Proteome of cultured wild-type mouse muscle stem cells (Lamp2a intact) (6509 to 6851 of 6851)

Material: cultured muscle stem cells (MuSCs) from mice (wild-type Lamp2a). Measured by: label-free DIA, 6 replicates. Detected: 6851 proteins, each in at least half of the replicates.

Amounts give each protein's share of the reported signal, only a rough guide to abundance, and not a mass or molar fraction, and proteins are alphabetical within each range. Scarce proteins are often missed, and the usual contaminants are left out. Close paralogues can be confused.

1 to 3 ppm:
{"symbol": "Abhd4", "name": "(Lyso)-N-acylphosphatidylethanolamine lipase"}
{"symbol": "Abtb3", "name": "Ankyrin repeat- and BTB/POZ domain-containing protein 3"}
{"symbol": "Accs", "name": "1-aminocyclopropane-1-carboxylate synthase-like protein 1"}
{"symbol": "Adcy3", "name": "Adenylate cyclase type 3"}
{"symbol": "Adcy6", "name": "Adenylate cyclase type 6"}
{"symbol": "Afap1l2", "name": "Actin filament-associated protein 1-like 2"}
{"symbol": "Agrn", "name": "Agrin"}
{"symbol": "Ak6", "name": "Adenylate kinase isoenzyme 6"}
{"symbol": "Aldh3a1", "name": "Aldehyde dehydrogenase, dimeric NADP-preferring"}
{"symbol": "Alg12", "name": "Dol-P-Man:Man(7)GlcNAc(2)-PP-Dol alpha-1,6-mannosyltransferase"}
{"symbol": "Alg3", "name": "Dol-P-Man:Man(5)GlcNAc(2)-PP-Dol alpha-1,3-mannosyltransferase"}
{"symbol": "Alms1", "name": "Centrosome-associated protein ALMS1"}
{"symbol": "Alpk3", "name": "Alpha-protein kinase 3"}
{"symbol": "Amotl2", "name": "Angiomotin-like protein 2"}
{"symbol": "Ankrd52", "name": "Serine/threonine-protein phosphatase 6 regulatory ankyrin repeat subunit C"}
{"symbol": "Ap5b1", "name": "AP-5 complex subunit beta-1"}
{"symbol": "Ap5z1", "name": "AP-5 complex subunit zeta-1"}
{"symbol": "Arhgap19", "name": "Rho GTPase-activating protein 19"}
{"symbol": "Arhgef19", "name": "Rho guanine nucleotide exchange factor 19"}
{"symbol": "Armc9", "name": "LisH domain-containing protein ARMC9"}
{"symbol": "Arsa", "name": "Arylsulfatase A"}
{"symbol": "Atl1", "name": "Atlastin-1"}
{"symbol": "Atxn3", "name": "Ataxin-3"}
{"symbol": "B2m", "name": "Beta-2-microglobulin"}
{"symbol": "B3glct", "name": "Beta-1,3-glucosyltransferase"}
{"symbol": "Bach1", "name": "Transcription regulator protein BACH1"}
{"symbol": "Bbs1", "name": "BBSome complex member BBS1"}
{"symbol": "Bcap29", "name": "B-cell receptor-associated protein 29"}
{"symbol": "Becn1", "name": "Beclin-1"}
{"symbol": "Bet1", "name": "BET1 homolog"}
{"symbol": "Bicra", "name": "BRD4-interacting chromatin-remodeling complex-associated protein"}
{"symbol": "Birc5", "name": "Baculoviral IAP repeat-containing protein 5"}
{"symbol": "Bltp2", "name": "Bridge-like lipid transfer protein family member 2"}
{"symbol": "Bmal1", "name": "Basic helix-loop-helix ARNT-like protein 1"}
{"symbol": "Bmp1", "name": "Bone morphogenetic protein 1"}
{"symbol": "Bmpr2", "name": "Bone morphogenetic protein receptor type-2"}
{"symbol": "Btd", "name": "Biotinidase"}
{"symbol": "C2cd2l", "name": "Phospholipid transfer protein C2CD2L"}
{"symbol": "Cavin3", "name": "Caveolae-associated protein 3"}
{"symbol": "Cd80", "name": "T-lymphocyte activation antigen CD80"}
{"symbol": "Cdca2", "name": "Cell division cycle-associated protein 2"}
{"symbol": "Cdin1", "name": "CDAN1-interacting nuclease 1"}
{"symbol": "Cdk10", "name": "Cyclin-dependent kinase 10"}
{"symbol": "Cenpk", "name": "Centromere protein K"}
{"symbol": "Cenpu", "name": "Centromere protein U"}
{"symbol": "Cep250", "name": "Centrosome-associated protein CEP250"}
{"symbol": "Cfap410", "name": "Cilia- and flagella-associated protein 410"}
{"symbol": "Cgas", "name": "Cyclic GMP-AMP synthase"}
{"symbol": "Cgref1", "name": "Cell growth regulator with EF hand domain protein 1"}
{"symbol": "Chka", "name": "Choline kinase alpha"}
{"symbol": "Chst15", "name": "Carbohydrate sulfotransferase 15"}
{"symbol": "Clcn4", "name": "H(+)/Cl(-) exchange transporter 4"}
{"symbol": "Clcn6", "name": "H(+)/Cl(-) exchange transporter 6"}
{"symbol": "Clk4", "name": "Dual specificity protein kinase CLK4"}
{"symbol": "Col2a1", "name": "Collagen alpha-1(II) chain"}
{"symbol": "Cpe", "name": "Carboxypeptidase E"}
{"symbol": "Cradd", "name": "Death domain-containing protein CRADD"}
{"symbol": "Crym", "name": "Ketimine reductase mu-crystallin"}
{"symbol": "Ctf1", "name": "Cardiotrophin-1"}
{"symbol": "Ctsf", "name": "Cathepsin F"}
{"symbol": "Cyp2j6", "name": "Cytochrome P450 2J6"}
{"symbol": "Daam1", "name": "Disheveled-associated activator of morphogenesis 1"}
{"symbol": "Dcun1d3", "name": "DCN1-like protein 3"}
{"symbol": "Dcxr", "name": "L-xylulose reductase"}
{"symbol": "Dennd3", "name": "DENN domain-containing protein 3"}
{"symbol": "Depdc5", "name": "GATOR1 complex protein DEPDC5"}
{"symbol": "Dis3l", "name": "DIS3-like exonuclease 1"}
{"symbol": "Disp2", "name": "Protein dispatched homolog 2"}
{"symbol": "Dlg3", "name": "Disks large homolog 3"}
{"symbol": "Dnajb9", "name": "DnaJ homolog subfamily B member 9"}
{"symbol": "Dnal1", "name": "Dynein axonemal light chain 1"}
{"symbol": "Dnmt3a", "name": "DNA (cytosine-5)-methyltransferase 3A"}
{"symbol": "Donson", "name": "Protein downstream neighbor of Son"}
{"symbol": "Dus1l", "name": "tRNA-dihydrouridine(16/17) synthase [NAD(P)(+)]-like"}
{"symbol": "Dusp11", "name": "RNA/RNP complex-1-interacting phosphatase"}
{"symbol": "Edrf1", "name": "Erythroid differentiation-related factor 1"}
{"symbol": "Efemp2", "name": "EGF-containing fibulin-like extracellular matrix protein 2"}
{"symbol": "Ell2", "name": "RNA polymerase II elongation factor ELL2"}
{"symbol": "Enc1", "name": "Ectoderm-neural cortex protein 1"}
{"symbol": "ENSEMBL:ENSBTAP00000031900", "name": ""}
{"symbol": "Epb41l5", "name": "Band 4.1-like protein 5"}
{"symbol": "Epg5", "name": "Ectopic P granules protein 5 homolog"}
{"symbol": "Espl1", "name": "Separin"}
{"symbol": "Fam107b", "name": "Protein FAM107B"}
{"symbol": "Fam20c", "name": "Extracellular serine/threonine protein kinase FAM20C"}
{"symbol": "Fbn1", "name": "Fibrillin-1"}
{"symbol": "Fbxo10", "name": "F-box only protein 10"}
{"symbol": "Fbxo42", "name": "F-box only protein 42"}
{"symbol": "Fbxo9", "name": "F-box only protein 9"}
{"symbol": "Fchsd1", "name": "F-BAR and double SH3 domains protein 1"}
{"symbol": "Fgfr1", "name": "Fibroblast growth factor receptor 1"}
{"symbol": "Fig4", "name": "Polyphosphoinositide phosphatase"}
{"symbol": "Fndc3c1", "name": "Fibronectin type III domain containing protein 3C1"}
{"symbol": "Frmpd1", "name": "FERM and PDZ domain-containing protein 1"}
{"symbol": "Fuom", "name": "Fucose mutarotase"}
{"symbol": "Fut11", "name": "GDP-fucose protein O-fucosyltransferase 4"}
{"symbol": "Fzr1", "name": "Fizzy-related protein homolog"}
{"symbol": "Gab1", "name": "GRB2-associated-binding protein 1"}
{"symbol": "Galnt10", "name": "Polypeptide N-acetylgalactosaminyltransferase 10"}
{"symbol": "Galnt17", "name": "Polypeptide N-acetylgalactosaminyltransferase 17"}
{"symbol": "Gatc", "name": "Glutamyl-tRNA(Gln) amidotransferase subunit C, mitochondrial"}
{"symbol": "Gba2", "name": "Non-lysosomal glucosylceramidase"}
{"symbol": "Gfod1", "name": "Glucose-fructose oxidoreductase domain-containing protein 1"}
{"symbol": "Ggt7", "name": "Glutathione hydrolase 7"}
{"symbol": "Gid4", "name": "Glucose-induced degradation protein 4 homolog"}
{"symbol": "Gltp", "name": "Glycolipid transfer protein"}
{"symbol": "Gosr1", "name": "Golgi SNAP receptor complex member 1"}
{"symbol": "Gpc6", "name": "Glypican-6"}
{"symbol": "Gpr180", "name": "Integral membrane protein GPR180"}
{"symbol": "Grk6", "name": "G protein-coupled receptor kinase 6"}
{"symbol": "Grtp1", "name": "Growth hormone-regulated TBC protein 1"}
{"symbol": "Gstm4", "name": "Glutathione S-transferase Mu 4"}
{"symbol": "Gstm6", "name": "Glutathione S-transferase Mu 6"}
{"symbol": "Gtf2h3", "name": "General transcription factor IIH subunit 3"}
{"symbol": "Gtpbp2", "name": "GTP-binding protein 2"}
{"symbol": "Gxylt1", "name": "Glucoside xylosyltransferase 1"}
{"symbol": "Gzf1", "name": "GDNF-inducible zinc finger protein 1"}
{"symbol": "H2-K1", "name": "H-2 class I histocompatibility antigen, K-B alpha chain"}
{"symbol": "Hacd2", "name": "Very-long-chain (3R)-3-hydroxyacyl-CoA dehydratase 2"}
{"symbol": "Hace1", "name": "E3 ubiquitin-protein ligase HACE1"}
{"symbol": "Hdac8", "name": "Histone deacetylase 8"}
{"symbol": "Hexd", "name": "Hexosaminidase D"}
{"symbol": "Hexim2", "name": "Protein HEXIM2"}
{"symbol": "Hint3", "name": "Adenosine 5'-monophosphoramidase HINT3"}
{"symbol": "Hoxc6", "name": "Homeobox protein Hox-C6"}
{"symbol": "Hsd17b7", "name": "3-keto-steroid reductase/17-beta-hydroxysteroid dehydrogenase 7"}
{"symbol": "Hyal2", "name": "Hyaluronidase-2"}
{"symbol": "Hycc1", "name": "Hyccin"}
{"symbol": "Hykk", "name": "Hydroxylysine kinase"}
{"symbol": "Ica1", "name": "Islet cell autoantigen 1"}
{"symbol": "Ids", "name": "Iduronate 2-sulfatase"}
{"symbol": "Ifi30", "name": "Gamma-interferon-inducible lysosomal thiol reductase"}
{"symbol": "Ift27", "name": "Intraflagellar transport protein 27 homolog"}
{"symbol": "Ift88", "name": "Intraflagellar transport protein 88 homolog"}
{"symbol": "Igfbp7", "name": "Insulin-like growth factor-binding protein 7"}
{"symbol": "Inpp4a", "name": "Inositol polyphosphate-4-phosphatase type I A"}
{"symbol": "Inpp4b", "name": "Type II inositol 3,4-bisphosphate 4-phosphatase"}
{"symbol": "Inpp5k", "name": "Inositol polyphosphate 5-phosphatase K"}
{"symbol": "Iqce", "name": "IQ domain-containing protein E"}
{"symbol": "Irak4", "name": "Interleukin-1 receptor-associated kinase 4"}
{"symbol": "Kansl2", "name": "KAT8 regulatory NSL complex subunit 2"}
{"symbol": "Kctd9", "name": "BTB/POZ domain-containing protein KCTD9"}
{"symbol": "Klhl24", "name": "Kelch-like protein 24"}
{"symbol": "Kptn", "name": "KICSTOR complex protein kaptin"}
{"symbol": "Lancl3", "name": "LanC-like protein 3"}
{"symbol": "Lcor", "name": "Ligand-dependent corepressor"}
{"symbol": "Leng1", "name": "Leukocyte receptor cluster member 1 homolog"}
{"symbol": "Lgals9", "name": "Galectin-9"}
{"symbol": "Litaf", "name": "Lipopolysaccharide-induced tumor necrosis factor-alpha factor homolog"}
{"symbol": "Lix1l", "name": "LIX1-like protein"}
{"symbol": "Loxl3", "name": "Lysyl oxidase homolog 3"}
{"symbol": "Lpcat4", "name": "Lysophospholipid acyltransferase LPCAT4"}
{"symbol": "Lrrc49", "name": "Leucine-rich repeat-containing protein 49"}
{"symbol": "Lysmd2", "name": "LysM and putative peptidoglycan-binding domain-containing protein 2"}
{"symbol": "Lzts1", "name": "Leucine zipper putative tumor suppressor 1"}
{"symbol": "Malsu1", "name": "Mitochondrial assembly of ribosomal large subunit protein 1"}
{"symbol": "Map2k7", "name": "Dual specificity mitogen-activated protein kinase kinase 7"}
{"symbol": "Mapk11", "name": "Mitogen-activated protein kinase 11"}
{"symbol": "Mcub", "name": "Calcium uniporter regulatory subunit MCUb, mitochondrial"}
{"symbol": "Med11", "name": "Mediator of RNA polymerase II transcription subunit 11"}
{"symbol": "Megf8", "name": "Multiple epidermal growth factor-like domains protein 8"}
{"symbol": "Meis2/Meis1", "name": "Homeobox protein Meis2"}
{"symbol": "Mfsd5", "name": "Molybdate-anion transporter"}
{"symbol": "Mib2", "name": "E3 ubiquitin-protein ligase MIB2"}
{"symbol": "Mis18bp1", "name": "Mis18-binding protein 1"}
{"symbol": "Mnd1", "name": "Meiotic nuclear division protein 1 homolog"}
{"symbol": "Mpv17", "name": "Mitochondrial inner membrane protein Mpv17"}
{"symbol": "Msl3", "name": "MSL complex subunit 3"}
{"symbol": "Mt1", "name": "Metallothionein-1"}
{"symbol": "Mtm1", "name": "Myotubularin"}
{"symbol": "Mtnap1", "name": "Mitochondrial nucleoid-associated protein 1"}
{"symbol": "Mto1", "name": "5-taurinomethyluridine-[tRNA] synthase subunit MTO1, mitochondrial"}
{"symbol": "Mylk2", "name": "Myosin light chain kinase 2, skeletal/cardiac muscle"}
{"symbol": "Neil3", "name": "Endonuclease 8-like 3"}
{"symbol": "Nherf2", "name": "Na(+)/H(+) exchange regulatory cofactor NHE-RF2"}
{"symbol": "Nme3", "name": "Nucleoside diphosphate kinase 3"}
{"symbol": "Nuak1", "name": "NUAK family SNF1-like kinase 1"}
{"symbol": "Nudt16", "name": "U8 snoRNA-decapping enzyme"}
{"symbol": "Odf2", "name": "Outer dense fiber protein 2"}
{"symbol": "Ogn", "name": "Mimecan"}
{"symbol": "Olfml3", "name": "Olfactomedin-like protein 3"}
{"symbol": "Oma1", "name": "Metalloendopeptidase OMA1, mitochondrial"}
{"symbol": "Ostm1", "name": "Osteopetrosis-associated transmembrane protein 1"}
{"symbol": "P3h3", "name": "Prolyl 3-hydroxylase 3"}
{"symbol": "Pcsk2", "name": "Neuroendocrine convertase 2"}
{"symbol": "Pdcd7", "name": "Programmed cell death protein 7"}
{"symbol": "Pecr", "name": "Peroxisomal trans-2-enoyl-CoA reductase"}
{"symbol": "Pex3", "name": "Peroxisomal biogenesis factor 3"}
{"symbol": "Pgap1", "name": "GPI inositol-deacylase"}
{"symbol": "Phc1", "name": "Polyhomeotic-like protein 1"}
{"symbol": "Phf20l1", "name": "PHD finger protein 20-like protein 1"}
{"symbol": "Phyhd1", "name": "Phytanoyl-CoA dioxygenase domain-containing protein 1"}
{"symbol": "Pigo", "name": "GPI ethanolamine phosphate transferase 3, catalytic subunit"}
{"symbol": "Pigw", "name": "Glucosaminyl-phosphatidylinositol-acyltransferase PIGW"}
{"symbol": "Pik3cb", "name": "Phosphatidylinositol 4,5-bisphosphate 3-kinase catalytic subunit beta isoform"}
{"symbol": "Pip4p1", "name": "Type 1 phosphatidylinositol 4,5-bisphosphate 4-phosphatase"}
{"symbol": "Pitpnc1", "name": "Cytoplasmic phosphatidylinositol transfer protein 1"}
{"symbol": "Plau", "name": "Urokinase-type plasminogen activator"}
{"symbol": "Plcg2", "name": "1-phosphatidylinositol 4,5-bisphosphate phosphodiesterase gamma-2"}
{"symbol": "Plcl1", "name": "Inactive phospholipase C-like protein 1"}
{"symbol": "Plek", "name": "Pleckstrin"}
{"symbol": "Plxna3", "name": "Plexin-A3"}
{"symbol": "Plxnb1", "name": "Plexin-B1"}
{"symbol": "Pmm1", "name": "Phosphomannomutase 1"}
{"symbol": "Poll", "name": "DNA polymerase lambda"}
{"symbol": "Polrmt", "name": "DNA-directed RNA polymerase, mitochondrial"}
{"symbol": "Ppm1l", "name": "Protein phosphatase 1L"}
{"symbol": "Pprc1", "name": "Peroxisome proliferator-activated receptor gamma coactivator-related protein 1"}
{"symbol": "Prox1", "name": "Prospero homeobox protein 1"}
{"symbol": "Prrx2", "name": "Paired mesoderm homeobox protein 2"}
{"symbol": "Ptcd2", "name": "Pentatricopeptide repeat-containing protein 2, mitochondrial"}
{"symbol": "Ptges3l", "name": "Putative protein PTGES3L"}
{"symbol": "Ptpdc1", "name": "Protein tyrosine phosphatase domain-containing protein 1"}
{"symbol": "Ptprd", "name": "Receptor-type tyrosine-protein phosphatase delta"}
{"symbol": "Ptrh1", "name": "Probable peptidyl-tRNA hydrolase"}
{"symbol": "Q3TEI4", "name": "Uncharacterized protein C15orf39 homolog"}
{"symbol": "Q8VE95", "name": "UPF0598 protein C8orf82 homolog"}
{"symbol": "Q9D7E4", "name": "UPF0449 protein C19orf25 homolog"}
{"symbol": "Rab3a", "name": "Ras-related protein Rab-3A"}
{"symbol": "Rab40c", "name": "Ras-related protein Rab-40C"}
{"symbol": "Rassf1", "name": "Ras association domain-containing protein 1"}
{"symbol": "Rbfa", "name": "Putative ribosome-binding factor A, mitochondrial"}
{"symbol": "Rbis", "name": "Ribosomal biogenesis factor"}
{"symbol": "Rbl2", "name": "Retinoblastoma-like protein 2"}
{"symbol": "Resf1", "name": "Retroelement silencing factor 1"}
{"symbol": "Rest", "name": "RE1-silencing transcription factor"}
{"symbol": "Rhbdd2", "name": "Rhomboid domain-containing protein 2"}
{"symbol": "Rmi1", "name": "RecQ-mediated genome instability protein 1"}
{"symbol": "Rnf146", "name": "E3 ubiquitin-protein ligase RNF146"}
{"symbol": "Rnf34", "name": "E3 ubiquitin-protein ligase RNF34"}
{"symbol": "Rnf6", "name": "E3 ubiquitin-protein ligase RNF6"}
{"symbol": "Rpgr", "name": "X-linked retinitis pigmentosa GTPase regulator"}
{"symbol": "Rpusd3", "name": "Mitochondrial mRNA pseudouridine synthase Rpusd3"}
{"symbol": "Rrm2b", "name": "Ribonucleoside-diphosphate reductase subunit M2 B"}
{"symbol": "Rtn4ip1", "name": "NAD(P)H oxidoreductase RTN4IP1, mitochondrial"}
{"symbol": "Rufy2", "name": "RUN and FYVE domain-containing protein 2"}
{"symbol": "Samd8", "name": "Sphingomyelin synthase-related protein 1"}
{"symbol": "Sav1", "name": "Protein salvador homolog 1"}
{"symbol": "Sema6b", "name": "Semaphorin-6B"}
{"symbol": "Senp2", "name": "Sentrin-specific protease 2"}
{"symbol": "Setd1b", "name": "Histone-lysine N-methyltransferase SETD1B"}
{"symbol": "Sh2b2", "name": "SH2B adapter protein 2"}
{"symbol": "Sik2", "name": "Serine/threonine-protein kinase SIK2"}
{"symbol": "Slc23a2", "name": "Solute carrier family 23 member 2"}
{"symbol": "Slc25a32", "name": "Solute carrier family 25 member 32"}
{"symbol": "Slc26a2", "name": "Sulfate transporter"}
{"symbol": "Slc30a9", "name": "Proton-coupled zinc antiporter SLC30A9, mitochondrial"}
{"symbol": "Slc4a2", "name": "Anion exchange protein 2"}
{"symbol": "Slf1", "name": "SMC5-SMC6 complex localization factor protein 1"}
{"symbol": "Smtnl1", "name": "Smoothelin-like protein 1"}
{"symbol": "Smyd4", "name": "Protein-lysine N-methyltransferase SMYD4"}
{"symbol": "Snrnp48", "name": "U11/U12 small nuclear ribonucleoprotein 48 kDa protein"}
{"symbol": "Snx14", "name": "Sorting nexin-14"}
{"symbol": "Sox11", "name": "Transcription factor SOX-11"}
{"symbol": "Spdl1", "name": "Protein Spindly"}
{"symbol": "Srpk3", "name": "SRSF protein kinase 3"}
{"symbol": "Ssh1", "name": "Protein phosphatase Slingshot homolog 1"}
{"symbol": "Stat2", "name": "Signal transducer and activator of transcription 2"}
{"symbol": "Tap1", "name": "Antigen peptide transporter 1"}
{"symbol": "Tasor", "name": "Protein TASOR"}
{"symbol": "Tbc1d31", "name": "TBC1 domain family member 31"}
{"symbol": "Tbc1d32", "name": "Protein broad-minded"}
{"symbol": "Tceal8", "name": "Transcription elongation factor A protein-like 8"}
{"symbol": "Tenm3", "name": "Teneurin-3"}
{"symbol": "Tex2", "name": "Testis-expressed protein 2"}
{"symbol": "Tfb2m", "name": "Dimethyladenosine transferase 2, mitochondrial"}
{"symbol": "Tgfbi", "name": "Transforming growth factor-beta-induced protein ig-h3"}
{"symbol": "Tgfbrap1", "name": "Transforming growth factor-beta receptor-associated protein 1"}
{"symbol": "Thap4", "name": "Peroxynitrite isomerase THAP4"}
{"symbol": "Tigd2", "name": "Tigger transposable element-derived protein 2"}
{"symbol": "Timm17a", "name": "Mitochondrial import inner membrane translocase subunit Tim17-A"}
{"symbol": "Tmco3", "name": "Transmembrane and coiled-coil domain-containing protein 3"}
{"symbol": "Tmem179b", "name": "Transmembrane protein 179B"}
{"symbol": "Tmem260", "name": "Protein O-mannosyl-transferase TMEM260"}
{"symbol": "Tmtc4", "name": "Protein O-mannosyl-transferase TMTC4"}
{"symbol": "Tnfaip2", "name": "Tumor necrosis factor alpha-induced protein 2"}
{"symbol": "Tns2", "name": "Tensin-2"}
{"symbol": "Tpgs1", "name": "Tubulin polyglutamylase complex subunit 1"}
{"symbol": "Traf3ip1", "name": "TRAF3-interacting protein 1"}
{"symbol": "Trim2", "name": "Tripartite motif-containing protein 2"}
{"symbol": "Trim37", "name": "E3 ubiquitin-protein ligase TRIM37"}
{"symbol": "Trim41", "name": "E3 ubiquitin-protein ligase TRIM41"}
{"symbol": "Trim44", "name": "Tripartite motif-containing protein 44"}
{"symbol": "Tst", "name": "Thiosulfate sulfurtransferase"}
{"symbol": "Ttyh3", "name": "Protein tweety homolog 3"}
{"symbol": "Tubgcp5", "name": "Gamma-tubulin complex component 5"}
{"symbol": "Ube2l6", "name": "Ubiquitin/ISG15-conjugating enzyme E2 L6"}
{"symbol": "Unk", "name": "RING finger protein unkempt homolog"}
{"symbol": "Usf2", "name": "Upstream stimulatory factor 2"}
{"symbol": "Vash2", "name": "Tubulinyl-Tyr carboxypeptidase 2"}
{"symbol": "Vps54", "name": "Vacuolar protein sorting-associated protein 54"}
{"symbol": "Wdr62", "name": "WD repeat-containing protein 62"}
{"symbol": "Wrn", "name": "Bifunctional 3'-5' exonuclease/ATP-dependent helicase WRN"}
{"symbol": "Xxylt1", "name": "Xyloside xylosyltransferase 1"}
{"symbol": "Zbed3", "name": "Zinc finger BED domain-containing protein 3"}
{"symbol": "Zbtb14", "name": "Zinc finger and BTB domain-containing protein 14"}
{"symbol": "Zc3h12c", "name": "Probable ribonuclease ZC3H12C"}
{"symbol": "Zdhhc21", "name": "Palmitoyltransferase ZDHHC21"}
{"symbol": "Zfhx3", "name": "Zinc finger homeobox protein 3"}
{"symbol": "Zfhx4", "name": "Zinc finger homeobox protein 4"}
{"symbol": "Zfp37", "name": "Zinc finger protein 37"}
{"symbol": "Zfp62", "name": "Zinc finger protein 62"}
{"symbol": "Znf131", "name": "Zinc finger protein 131"}
{"symbol": "Znf24", "name": "Zinc finger protein 24"}
{"symbol": "Znf609", "name": "Zinc finger protein 609"}
{"symbol": "Znf654", "name": "Zinc finger protein 654"}
{"symbol": "Znf703", "name": "Zinc finger protein 703"}

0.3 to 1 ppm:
{"gene name": "Arrb1", "description": "Beta-arrestin-1"}
{"gene name": "Ccdc51", "description": "Mitochondrial potassium channel"}
{"gene name": "Ccnd2", "description": "G1/S-specific cyclin-D2"}
{"gene name": "Cnrip1", "description": "CB1 cannabinoid receptor-interacting protein 1"}
{"gene name": "Col4a3", "description": "Collagen alpha-3(IV) chain"}
{"gene name": "Ctbs", "description": "Di-N-acetylchitobiase"}
{"gene name": "Dpep1", "description": "Dipeptidase 1"}
{"gene name": "Emp2", "description": "Epithelial membrane protein 2"}
{"gene name": "Ifih1", "description": "Interferon-induced helicase C domain-containing protein 1"}
{"gene name": "Kif7", "description": "Kinesin-like protein KIF7"}
{"gene name": "Mettl23", "description": "Histone-arginine methyltransferase METTL23"}
{"gene name": "Mldhr", "description": "PTEN upstream open reading frame MP31"}
{"gene name": "Ndel1", "description": "Nuclear distribution protein nudE-like 1"}
{"gene name": "Net1", "description": "Neuroepithelial cell-transforming gene 1 protein"}
{"gene name": "Nmnat3", "description": "Nicotinamide/nicotinic acid mononucleotide adenylyltransferase 3"}
{"gene name": "P2rx4", "description": "P2X purinoceptor 4"}
{"gene name": "Pde2a", "description": "cGMP-dependent 3',5'-cyclic phosphodiesterase"}
{"gene name": "Plekhh3", "description": "Pleckstrin homology domain-containing family H member 3"}
{"gene name": "Pnpla7", "description": "Patatin-like phospholipase domain-containing protein 7"}
{"gene name": "Pstpip2", "description": "Proline-serine-threonine phosphatase-interacting protein 2"}
{"gene name": "Ptprs", "description": "Receptor-type tyrosine-protein phosphatase S"}
{"gene name": "Q9CRW3", "description": "UPF0538 protein C2orf76 homolog"}
{"gene name": "Rab2b", "description": "Ras-related protein Rab-2B"}
{"gene name": "Ralgapa2", "description": "Ral GTPase-activating protein subunit alpha-2"}
{"gene name": "Rbm41", "description": "RNA-binding protein 41"}
{"gene name": "Rnd3", "description": "Rho-related GTP-binding protein RhoE"}
{"gene name": "S100a1", "description": "Protein S100-A1"}
{"gene name": "Spryd7", "description": "SPRY domain-containing protein 7"}
{"gene name": "Sulf1", "description": "Extracellular sulfatase Sulf-1"}
{"gene name": "Tap2", "description": "Antigen peptide transporter 2"}
{"gene name": "Thbs4", "description": "Thrombospondin-4"}
{"gene name": "Xylb", "description": "Xylulose kinase"}
{"gene name": "Zfand2b", "description": "AN1-type zinc finger protein 2B"}

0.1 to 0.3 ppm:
{"gene name": "Krcc1", "name": "Lysine-rich coiled-coil protein 1"}
{"gene name": "Reep2", "name": "Receptor expression-enhancing protein 2"}
{"gene name": "Znf32", "name": "Zinc finger protein 32"}